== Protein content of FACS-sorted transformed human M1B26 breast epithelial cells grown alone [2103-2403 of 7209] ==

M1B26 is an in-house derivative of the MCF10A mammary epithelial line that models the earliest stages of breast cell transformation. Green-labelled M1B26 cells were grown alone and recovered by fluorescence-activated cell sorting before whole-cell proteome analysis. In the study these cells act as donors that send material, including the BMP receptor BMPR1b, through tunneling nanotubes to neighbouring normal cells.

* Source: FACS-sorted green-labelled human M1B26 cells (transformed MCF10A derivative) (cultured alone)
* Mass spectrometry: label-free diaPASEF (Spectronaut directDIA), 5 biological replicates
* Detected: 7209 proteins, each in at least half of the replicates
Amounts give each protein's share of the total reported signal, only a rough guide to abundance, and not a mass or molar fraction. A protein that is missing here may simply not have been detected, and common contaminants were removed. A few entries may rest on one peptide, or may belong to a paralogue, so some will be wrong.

rank	gene	share (ppm)
2103	EPHA2	71
2104	THOC2	71
2105	NUP153	71
2106	IFITM3	70
2107	STUB1	70
2108	VAV2	70
2109	TMEM214	70
2110	LRPAP1	70
2111	EXOC6B	70
2112	DERL1	70
2113	GALK1	70
2114	RER1	70
2115	ALDH6A1	70
2116	MRPL34	70
2117	IAH1	70
2118	ALDH3B1	70
2119	ANKRD17	70
2120	HTATIP2	70
2121	ADPGK	70
2122	ATP6AP1	70
2123	NPM3	70
2124	ATXN10	70
2125	PRKAR1A	70
2126	TRIM47	70
2127	AKR7A2	70
2128	FEM1C	70
2129	PLA2G4A	70
2130	FAM83H	70
2131	FIP1L1	70
2132	PDIA5	70
2133	RAB4A	70
2134	NSA2	70
2135	TBC1D17	70
2136	ASAH1	70
2137	CRKL	70
2138	KPNA1	69
2139	HNRNPH2	69
2140	AKAP17A	69
2141	SPTBN2	69
2142	CPT2	69
2143	LRWD1	69
2144	MSTO1	69
2145	ABHD14B	69
2146	NDUFB11	69
2147	KDM3B	69
2148	CSNK2A1	69
2149	DHX36	69
2150	DCUN1D5	69
2151	GEMIN4	69
2152	COA7	69
2153	SLC27A4	69
2154	PUS7	69
2155	SAR1B	69
2156	LIMS1	69
2157	PHAX	69
2158	PPP1CC	69
2159	NIPSNAP2	69
2160	RBFOX2	69
2161	FHL2	68
2162	PACSIN3	68
2163	PFDN1	68
2164	LAS1L	68
2165	TFB2M	68
2166	SMARCB1	68
2167	TUT7	68
2168	LARP4	68
2169	DCTN3	68
2170	PTPN1	68
2171	QTRT1	68
2172	NDUFA8	68
2173	ACTL6B	68
2174	YARS2	68
2175	UTP25	68
2176	SNTB2	68
2177	ABR	68
2178	ALOX15B	68
2179	BDH1	68
2180	MRI1	68
2181	SEC24A	68
2182	RDH14	68
2183	RALA	68
2184	UBL5	68
2185	FASTKD2	68
2186	SBNO1	67
2187	GOLGA2	67
2188	CSNK1D	67
2189	SHMT1	67
2190	SULT1A1	67
2191	NBN	67
2192	CHMP2B	67
2193	MTOR	67
2194	DLG1	67
2195	LEMD3	67
2196	CEP170	67
2197	RPS24	67
2198	NAPA	67
2199	MBOAT7	67
2200	MRPS9	67
2201	ZC3H18	67
2202	CUX1	67
2203	HSPA14	67
2204	PBRM1	67
2205	PRXL2A	67
2206	GYS1	67
2207	SYMPK	67
2208	MYO18A	67
2209	COMT	66
2210	POLR2A	66
2211	ADNP	66
2212	GTPBP1	66
2213	RUFY1	66
2214	PM20D2	66
2215	GRM5	66
2216	HNRNPUL1	66
2217	CASP8	66
2218	USP24	66
2219	ROCK2	66
2220	LAMB1	66
2221	CDH3	66
2222	AFDN	66
2223	RBM22	66
2224	ESRP1	66
2225	PKN2	66
2226	LARP7	66
2227	TRIP10	66
2228	NCOA5	66
2229	MRPS28	66
2230	CPOX	66
2231	EIF2B2	65
2232	LSM7	65
2233	SKIC3	65
2234	ZNF598	65
2235	EMC6	65
2236	NT5DC1	65
2237	MCU	65
2238	RPL37	65
2239	PLCB3	65
2240	OAS3	65
2241	SURF6	65
2242	PPP2CA	65
2243	NRDC	65
2244	RMDN3	65
2245	WDR82	65
2246	TJP1	65
2247	POLDIP3	65
2248	CHAMP1	65
2249	TMX2	65
2250	PRP4K	65
2251	HMGN5	65
2252	FHL1	65
2253	TXLNG	65
2254	ARID1B	65
2255	SPINT1	65
2256	NUBP2	65
2257	PIR	65
2258	SENP3	65
2259	PPIC	64
2260	JPT1	64
2261	EIPR1	64
2262	TBC1D9B	64
2263	VDR	64
2264	FOXRED1	64
2265	EXOSC7	64
2266	NDC1	64
2267	POLE3	64
2268	FHIP2A	64
2269	MRPS21	64
2270	ACSF2	64
2271	ITPK1	64
2272	SLC25A18	64
2273	EFL1	64
2274	KGD4	64
2275	GTF2F2	64
2276	DMPK	64
2277	MRPL50	64
2278	PIP4K2C	64
2279	WDR75	64
2280	CTNNBL1	64
2281	G3BP2	64
2282	UBA3	64
2283	NCSTN	64
2284	PSMB8	64
2285	PNPO	64
2286	MOB4	64
2287	MAPK3	64
2288	FDX1	64
2289	YME1L1	64
2290	ARFIP2	64
2291	EIF1B	64
2292	CWC15	63
2293	RAP1GDS1	63
2294	AKR1C2	63
2295	PPM1A	63
2296	PITPNC1	63
2297	LPP	63
2298	CDC16	63
2299	PPP6R3	63
2300	CASP4	63
2301	ILKAP	63
2302	MRPL18	63
2303	UFM1	63
2304	RAB27A	63
2305	DIABLO	63
2306	NUP160	63
2307	BAIAP2	63
2308	ACSF3	63
2309	STXBP5	63
2310	ASF1B	63
2311	MTCH1	63
2312	SMARCE1	63
2313	DPP9	63
2314	YTHDC1	63
2315	PML	63
2316	AUP1	63
2317	LAMTOR4	63
2318	PSMD9	63
2319	POLR1G	63
2320	ETFDH	63
2321	EXOSC5	63
2322	ATP6V0C	63
2323	KDM1A	63
2324	RALB	63
2325	ZNF670	62
2326	SNX27	62
2327	UBE3C	62
2328	NIPBL	62
2329	VPS4A	62
2330	THUMPD1	62
2331	KCTD12	62
2332	CHCHD2	62
2333	SH3BGRL3	62
2334	PSMF1	62
2335	YTHDF2	62
2336	NFKB1	62
2337	SCRN1	62
2338	UGDH	62
2339	ANKFY1	62
2340	CDK5RAP3	62
2341	MSI2	62
2342	PEPD	62
2343	KIF2A	62
2344	POLR1A	62
2345	OSBP	62
2346	GCLC	62
2347	HERC4	61
2348	SLTM	61
2349	BTF3L4	61
2350	NCBP3	61
2351	WNK1	61
2352	SRP9	61
2353	SCFD1	61
2354	LPCAT1	61
2355	PATL1	61
2356	PRORP	61
2357	SLC25A6	61
2358	CDC23	61
2359	TRAPPC3	61
2360	ZFP91	61
2361	DCTN4	61
2362	MFN2	61
2363	SEC62	61
2364	PRKACA	61
2365	BNIP1	61
2366	COMMD4	61
2367	LEO1	61
2368	NARS2	61
2369	TRAPPC10	61
2370	SRPK1	61
2371	PIGT	61
2372	NEDD8	60
2373	TAX1BP3	60
2374	USP39	60
2375	ENSA	60
2376	SRRM1	60
2377	PCYT2	60
2378	ASCC2	60
2379	SNX9	60
2380	TIGAR	60
2381	PRKAG2	60
2382	BAG5	60
2383	RBBP5	60
2384	IDH3G	60
2385	SEC23B	60
2386	MRPL14	60
2387	PRPF38B	60
2388	SUPV3L1	60
2389	MRPL33	60
2390	SDE2	60
2391	STEAP3	60
2392	RAB29	60
2393	ARL1	60
2394	PTPN23	60
2395	CIRBP	60
2396	RPE	60
2397	ELP2	59
2398	NMD3	59
2399	NXN	59
2400	HNRNPA0	59
2401	DYNLL1	59
2402	GSDMD	59
2403	FXN	59